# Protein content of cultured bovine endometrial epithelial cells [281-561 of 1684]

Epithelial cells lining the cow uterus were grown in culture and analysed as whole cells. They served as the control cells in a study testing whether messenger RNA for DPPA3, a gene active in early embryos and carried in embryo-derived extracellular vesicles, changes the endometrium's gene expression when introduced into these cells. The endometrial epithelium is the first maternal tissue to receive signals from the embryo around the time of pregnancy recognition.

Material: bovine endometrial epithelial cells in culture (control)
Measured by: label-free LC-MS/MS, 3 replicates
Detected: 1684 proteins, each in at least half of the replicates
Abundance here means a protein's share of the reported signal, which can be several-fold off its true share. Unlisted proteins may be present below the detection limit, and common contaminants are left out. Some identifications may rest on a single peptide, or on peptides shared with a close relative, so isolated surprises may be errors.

ITGAV (Integrin alpha-V): 0.051%; PEBP1 (Phosphatidylethanolamine-binding protein 1): 0.051%; GLG1 (Golgi apparatus protein 1): 0.05%; RBM3 (RNA binding motif protein 3): 0.05%; SEC31A (SEC31 homolog A, COPII coat complex component): 0.05%; TXN (Thioredoxin): 0.049%; RAB11B (Ras-related protein Rab-11B): 0.049%; NPEPPS (Aminopeptidase): 0.049%; CALU (Calumenin): 0.049%; SRSF3 (Serine/arginine-rich splicing factor 3): 0.048%; MATR3 (Matrin 3): 0.048%.
RPS19 (Small ribosomal subunit protein eS19): 0.048%; PPL (Periplakin): 0.048%; AK2 (Adenylate kinase 2, mitochondrial): 0.048%; GANAB (Glucosidase II alpha subunit): 0.048%; STEAP4 (STEAP4 metalloreductase): 0.048%; LRRC59 (Leucine-rich repeat-containing protein 59): 0.047%; ACO2 (Aconitate hydratase, mitochondrial): 0.047%; CCT6A (T-complex protein 1 subunit zeta): 0.047%; EHD1 (EH domain-containing protein 1): 0.047%; TPM3 (Tropomyosin alpha-3 chain): 0.047%; LOC283398 (Succinate-CoA ligase subunit beta): 0.047%.
G6PD (Glucose-6-phosphate 1-dehydrogenase): 0.046%; RTN4 (Reticulon): 0.046%; CSRP1 (Cysteine and glycine-rich protein 1): 0.046%; A0A3Q1LNX9 (Calponin): 0.045%; HK1 (Hexokinase): 0.045%; GSN (Actin-depolymerizing factor): 0.045%; RPL28 (Large ribosomal subunit protein eL28): 0.045%; COTL1 (Coactosin-like protein): 0.045%; ARPC4 (Actin-related protein 2/3 complex subunit 4): 0.045%; DDX39B (Spliceosome RNA helicase DDX39B): 0.044%; PABPC1 (Polyadenylate-binding protein 1): 0.044%.
CAND1 (Cullin-associated NEDD8-dissociated protein 1): 0.044%; GPD2 (Glycerol-3-phosphate dehydrogenase, mitochondrial): 0.044%; LOC515570 (SpaA domain-containing protein): 0.044%; UGP2 (UTP--glucose-1-phosphate uridylyltransferase): 0.043%; BSG (Basigin): 0.043%; RPL11 (Large ribosomal subunit protein uL5): 0.043%; Q9TSB1 (Metastasin): 0.043%; PDLIM5 (PDZ and LIM domain 5): 0.043%; EEF1B (Elongation factor 1-beta): 0.043%; ERP44 (Endoplasmic reticulum resident protein 44): 0.043%; MYO1C (Unconventional myosin-Ic): 0.043%.
Q862J9 (60S ribosomal protein L17): 0.043%; PNP (Purine nucleoside phosphorylase): 0.042%; ALDH1A2 (Aldehyde dehydrogenase 1 family member A2): 0.042%; DHX9 (ATP-dependent RNA helicase A): 0.042%; XDH (Xanthine dehydrogenase): 0.042%; ATP5PB (ATP synthase subunit b): 0.042%; COPB1 (Coatomer subunit beta): 0.041%; PCBP2 (Poly(RC) binding protein 2): 0.041%; ST13 (Heat shock 70kD protein binding protein): 0.041%; RAB2A (RAB2A, member RAS onco family): 0.041%; CPT2 (Carnitine O-palmitoyltransferase 2, mitochondrial): 0.041%.
CAST (Calpain inhibitor): 0.041%; RPL32 (Large ribosomal subunit protein eL32): 0.041%; IMMT (MICOS complex subunit MIC60): 0.04%; BASP1 (Brain acid soluble protein 1): 0.04%; PHB2 (Prohibitin): 0.04%; ATP5PO (ATP synthase peripheral stalk subunit OSCP): 0.04%; LTA4H (Leukotriene A-4 hydrolase): 0.04%; IDH3G (Isocitrate dehydrogenase): 0.039%; PLOD2 (Procollagen-lysine 5-dioxygenase): 0.039%; HMGN2 (Non-histone chromosomal protein HMG-17): 0.039%; RPS17 (40S ribosomal protein S17): 0.039%.
RARS1 (Arginine--tRNA ligase, cytoplasmic): 0.038%; CS (Citrate synthase, mitochondrial): 0.038%; IPO5 (Importin 5): 0.038%; FUBP1 (Far upstream element binding protein 1): 0.038%; CTNND1 (Catenin delta 1): 0.038%; TJP1 (Tight junction protein 1): 0.037%; LRP1 (LDL receptor related protein 1): 0.037%; RPN2 (Dolichyl-diphosphooligosaccharide--protein glycosyltransferase subunit 2): 0.037%; ARHGAP1 (Rho GTPase activating protein 1): 0.037%; MTHFD1 (C-1-tetrahydrofolate synthase, cytoplasmic): 0.037%; RPL35A (Large ribosomal subunit protein eL33): 0.037%.
DDX3X (RNA helicase): 0.037%; CFB (C3/C5 convertase): 0.036%; SEC23A (Protein transport protein Sec23A): 0.036%; SEC22B (SEC22 vesicle-trafficking protein homolog B): 0.036%; LGALS3BP (Galectin-3-binding protein): 0.036%; NONO (Non-POU domain containing octamer binding): 0.036%; TMSB10 (Thymosin beta-10): 0.036%; EPRS1 (Glutamyl-tRNA synthetase): 0.036%; KBTBD3 (Kelch repeat and BTB domain containing 3): 0.036%; HMGB1 (High mobility group protein B1): 0.035%; MYO1D (Unconventional myosin-Id): 0.035%.
RPS28 (Small ribosomal subunit protein eS28): 0.035%; PTGES3 (Prostaglandin E synthase 3): 0.035%; S100A10 (Protein S100-A10): 0.035%; PC (Pyruvate carboxylase, mitochondrial): 0.035%; CAPZA1 (F-actin-capping protein subunit alpha): 0.035%; Q7M2Y2 (60S ribosomal protein L13a): 0.035%; TUBB2B (Tubulin beta chain): 0.035%; RPS21 (Small ribosomal subunit protein eS21): 0.035%; NES (Nestin): 0.035%; ORF (60S ribosomal protein L27a): 0.035%; SRSF7 (Serine/arginine-rich-splicing factor 7): 0.035%.
PHGDH (D-3-phosphoglycerate dehydrogenase): 0.034%; AIMP1 (Aminoacyl tRNA synthetase complex interacting multifunctional protein 1): 0.034%; MAPRE1 (Microtubule-associated protein RP/EB family member 1): 0.034%; NPAS2 (60S ribosomal protein L31): 0.034%; SULT1E1 (Sulfotransferase): 0.034%; BZW1 (Basic leucine zipper and W2 domains 1): 0.034%; NME2 (Nucleoside diphosphate kinase B): 0.034%; LMAN1 (LMAN1 protein): 0.034%; RPL35 (Large ribosomal subunit protein uL29): 0.034%; ARPC3 (Actin-related protein 2/3 complex subunit 3): 0.033%; EHD2 (EH-domain containing 2): 0.033%.
YBX1 (Y-box-binding protein 1): 0.033%; UQCRB (Cytochrome b-c1 complex subunit 7): 0.033%; PSMD2 (26S proteasome non-ATPase regulatory subunit 2): 0.033%; FKBP9 (Peptidyl-prolyl cis-trans isomerase FKBP9): 0.033%; CHORDC1 (Cysteine and histidine-rich domain-containing protein 1): 0.033%; CTTN (Cortactin): 0.033%; SERBP1 (SERPINE1 mRNA binding protein 1): 0.032%; LAP3 (Cytosol aminopeptidase): 0.032%; APEX1 (DNA repair nuclease/redox regulator APEX1): 0.032%; HDGF (Hepatoma-derived growth factor): 0.032%; FASN (3-hydroxyacyl-[acyl-carrier-protein] dehydratase): 0.032%.
DDB1 (DNA damage-binding protein 1): 0.032%; COX4I1 (Cytochrome c oxidase subunit 4 isoform 1, mitochondrial): 0.032%; CD9 (CD9 antigen): 0.032%; COPG1 (Coatomer subunit gamma): 0.032%; PRDX5 (Peroxiredoxin-5, mitochondrial): 0.032%; TXNRD1 (Thioredoxin reductase 1, cytoplasmic): 0.031%; PTMA (Prothymosin alpha): 0.031%; RUVBL1 (RuvB-like helicase): 0.031%; APRT (Adenine phosphoribosyltransferase): 0.031%; DARS1 (Aspartate--tRNA ligase, cytoplasmic): 0.031%; ATP6V1B2 (V-type proton ATPase subunit B, brain isoform): 0.031%.
OSTF1 (Osteoclast-stimulating factor 1): 0.031%; DPP3 (Dipeptidyl peptidase 3): 0.031%; SRSF1 (Serine/arginine-rich splicing factor 1): 0.03%; ATP5F1C (ATP synthase F(1) complex subunit gamma, mitochondrial): 0.03%; RPS27L (Small ribosomal subunit protein eS27-like): 0.03%; SHMT2 (Serine hydroxymethyltransferase, mitochondrial): 0.03%; ATP5PD (ATP synthase peripheral stalk subunit d, mitochondrial): 0.03%; DDAH2 (Putative hydrolase DDAH2): 0.03%; DDAH1 (N(G),N(G)-dimethylarginine dimethylaminohydrolase 1): 0.03%; ACTR2 (Actin-related protein 2): 0.03%; EIF3A (Eukaryotic translation initiation factor 3 subunit A): 0.029%.
PARP1 (Poly [ADP-ribose] polymerase): 0.029%; COPB2 (Coatomer subunit beta'): 0.029%; HNRPDL (HNRPDL protein): 0.029%; PEA15 (15 kDa phosphoprotein enriched in astrocytes): 0.029%; CDC42 (Cell division control protein 42 homolog): 0.029%; RPS6 (Small ribosomal subunit protein eS6): 0.028%; RPL38 (Large ribosomal subunit protein eL38): 0.028%; DPYSL2 (Dihydropyrimidinase-related protein 2): 0.028%; ARF3 (ADP-ribosylation factor 3): 0.028%; ACTR1A (Actin related protein 1A): 0.028%; ATOX1 (Copper transport protein ATOX1): 0.028%.
ANXA11 (Annexin): 0.028%; SH3BGRL3 (SH3 domain-binding glutamic acid-rich-like protein 3): 0.028%; HSPA4 (Heat shock 70 kDa protein 4): 0.028%; LAMP2 (Lysosomal associated membrane protein 2): 0.028%; CAV1 (Caveolin-1): 0.028%; TMED10 (Transmembrane emp24 domain-containing protein 10): 0.027%; ANP32A (Acidic leucine-rich nuclear phosphoprotein 32 family member A): 0.027%; Q9TRQ0 (Glutathione S-transferase): 0.027%; CTSB (Cathepsin B): 0.027%; CFDP2 (Craniofacial development protein 2): 0.027%; RPL22 (Ribosomal protein L22): 0.027%.
P4HA2 (Procollagen-proline 4-dioxygenase): 0.027%; P4HA1 (Prolyl 4-hydroxylase subunit alpha-1): 0.027%; PYCR1 (Pyrroline-5-carboxylate reductase 1, mitochondrial): 0.027%; TARS1 (Threonine--tRNA ligase 1, cytoplasmic): 0.027%; SLC25A3 (Solute carrier family 25 member 3): 0.027%; CYCS (Cytochrome c): 0.027%; RPS15 (40S ribosomal protein S15): 0.027%; OAT (Ornithine aminotransferase, mitochondrial): 0.027%; ASRGL1 (Isoaspartyl peptidase/L-asparaginase): 0.026%; NDRG1 (N-myc downstream-regulated gene 1 protein): 0.026%; CAMK2D (Calcium/calmodulin-dependent protein kinase): 0.026%.
SUPT5H (Transcription elongation factor SPT5): 0.026%; VDAC1 (Voltage-dependent anion-selective channel protein 1): 0.026%; RPLP1 (Large ribosomal subunit protein P1): 0.026%; A0A3Q1MJ04 (Phenylalanyl-tRNA synthetase beta subunit): 0.026%; GARS1 (Diadenosine tetraphosphate synthetase): 0.025%; CSRP2 (Cysteine and glycine-rich protein 2): 0.025%; HMGA1 (High-mobility group AT-hook 1): 0.025%; FSTL1 (Follistatin-related protein 1): 0.025%; RPS10 (Small ribosomal subunit protein eS10): 0.025%; ME1 (Malic enzyme): 0.025%; CA2 (Carbonic anhydrase 2): 0.025%.
CORO1C (Coronin): 0.024%; IFIT5 (Interferon-induced protein with tetratricopeptide repeats 5): 0.024%; CGN (Cingulin): 0.024%; SNRPB2 (Small nuclear ribonucleoprotein polypeptide B2): 0.024%; EIF2S1 (Eukaryotic translation initiation factor 2 subunit 1): 0.024%; RAB7A (Ras-related protein Rab-7a): 0.024%; LAMP1 (Lysosome-associated membrane glycoprotein 1): 0.024%; GCLM (Glutamate--cysteine ligase regulatory subunit): 0.024%; SPARC (SPARC): 0.024%; AARS1 (Alanine--tRNA ligase): 0.023%; SRSF2 (Serine/arginine-rich splicing factor 2): 0.023%.
CFL2 (Cofilin-2): 0.023%; RAD23B (UV excision repair protein RAD23 homolog B): 0.023%; XPO1 (Exportin 1): 0.023%; IARS1 (Isoleucyl-tRNA synthetase): 0.023%; PSPH (Phosphoserine phosphatase): 0.023%; GNAI2 (G protein subunit alpha i2): 0.023%; DDX31 (DDX31 protein): 0.023%; MACROH2A1 (Core histone macro-H2A): 0.023%; CKB (Creatine kinase B-type): 0.023%; COX5A (Cytochrome c oxidase subunit 5A, mitochondrial): 0.023%; RPS26 (40S ribosomal protein S26): 0.023%.
DDOST (Dolichyl-diphosphooligosaccharide--protein glycosyltransferase 48 kDa subunit): 0.022%; RPL36 (Large ribosomal subunit protein eL36): 0.022%; A0A3Q1MG78 (40S ribosomal protein S30): 0.022%; SEC61B (Protein transport protein Sec61 subunit beta): 0.022%; CTNNA1 (Catenin alpha-1): 0.022%; HNRPC (Heterogeneous nuclear ribonucleoprotein C (C1/C2)): 0.022%; MARCKSL1 (MARCKS-related protein): 0.022%; BCAP31 (B-cell receptor-associated protein): 0.022%; CORO1B (Coronin): 0.022%; FHL2 (Four and a half LIM domains protein 2): 0.022%; GNPDA2 (Glucosamine-6-phosphate isomerase): 0.022%.
PFKL (ATP-dependent 6-phosphofructokinase, liver type): 0.022%; MYO1B (Myosin IB): 0.022%; CSDE1 (CSDE1 protein): 0.021%; SUCLG1 (Succinate--CoA ligase [ADP/GDP-forming] subunit alpha, mitochondrial): 0.021%; PGM1 (Phosphoglucomutase-1): 0.021%; DBN1 (Enigma protein): 0.021%; UQCRC2 (Cytochrome b-c1 complex subunit 2, mitochondrial): 0.021%; ACAT1 (Acetyl-CoA acetyltransferase, mitochondrial): 0.021%; SURF4 (Surfeit locus protein 4): 0.021%; PAICS (AIR carboxylase): 0.021%; RPL19 (Large ribosomal subunit protein eL19): 0.021%.
PSMD1 (26S proteasome non-ATPase regulatory subunit 1): 0.021%; RPS27A (Ubiquitin-ribosomal protein eS31 fusion protein): 0.021%; PABPC4 (Polyadenylate-binding protein): 0.021%; PGLS (6-phosphogluconolactonase): 0.021%; PLPP1 (Lipid phosphate phosphohydrolase 1): 0.021%; LAMTOR2 (Ragulator complex protein LAMTOR2): 0.02%; UBE2L3 (Ubiquitin-conjugating enzyme E2 L3): 0.02%; RPL34 (60S ribosomal protein L34): 0.02%; PDLIM4 (PDZ and LIM domain protein 4): 0.02%; EIF2S3 (Eukaryotic translation initiation factor 2 subunit 3): 0.02%; GOT1 (Aspartate aminotransferase, cytoplasmic): 0.02%.
STAT1 (Signal transducer and activator of transcription): 0.02%; ALDH6A1 (Methylmalonate-semialdehyde dehydrogenase [acylating], mitochondrial): 0.02%; ERGIC1 (Endoplasmic reticulum-golgi intermediate compartment (ERGIC) 1): 0.02%; DAB2 (DAB adaptor protein 2): 0.02%; PLBD2 (Phospholipase B-like): 0.02%; RPL29 (Large ribosomal subunit protein eL29): 0.019%; HK2 (Hexokinase): 0.019%; ILF2 (Interleukin enhancer binding factor 2): 0.019%; ARPC5 (Actin-related protein 2/3 complex subunit 5): 0.019%; VSIG10L (Electron transfer flavoprotein subunit beta): 0.019%; BANF1 (Barrier-to-autointegration factor): 0.019%.
TMED9 (Transmembrane emp24 domain-containing protein 9): 0.019%; NDUFS3 (Complex I-30kD): 0.019%; RBX1: 0.019%; HINT1 (Adenosine 5'-monophosphoramidase HINT1): 0.019%; WARS1 (Tryptophan--tRNA ligase, cytoplasmic): 0.019%; IDH2 (Isocitrate dehydrogenase [NADP], mitochondrial): 0.019%; HNRNPL (Heteroous nuclear ribonucleoprotein L): 0.019%; BCKDHA (2-oxoisovalerate dehydrogenase subunit alpha, mitochondrial): 0.019%; PDCD6IP (Programmed cell death 6 interacting protein): 0.019%; RAB5C (Ras-related protein Rab-5C): 0.019%; EIF4B (Eukaryotic translation initiation factor 4B): 0.019%.
PPBP (C-X-C motif chemokine): 0.019%; SUMO1 (Small ubiquitin-related modifier 1): 0.019%; PSMC6 (26S proteasome regulatory subunit 10B): 0.019%; PA2G4 (Proliferation-associated 2G4): 0.019%; PSMC1 (Proteasome 26S ATPase subunit 1): 0.018%; PACSIN2 (Protein kinase C and casein kinase substrate in neurons 2): 0.018%; COLGALT1 (Procollagen galactosyltransferase 1): 0.018%; HNRNPD (Heterogeneous nuclear ribonucleoprotein D): 0.018%; OXCT1 (Succinyl-CoA:3-ketoacid-coenzyme A transferase): 0.018%; PPID (Peptidyl-prolyl cis-trans isomerase D): 0.018%; RAB14 (Ras-related protein Rab-14): 0.018%.
NACA (Nascent polypeptide-associated complex subunit alpha): 0.018%; ARHGDIA (Rho GDP-dissociation inhibitor 1): 0.018%; P3H1 (Procollagen-proline 3-dioxygenase): 0.018%; SFPQ (Splicing factor proline and glutamine rich): 0.018%; DCTN2 (Dynactin subunit 2): 0.018%; NARS (Asparagine--tRNA ligase, cytoplasmic): 0.018%.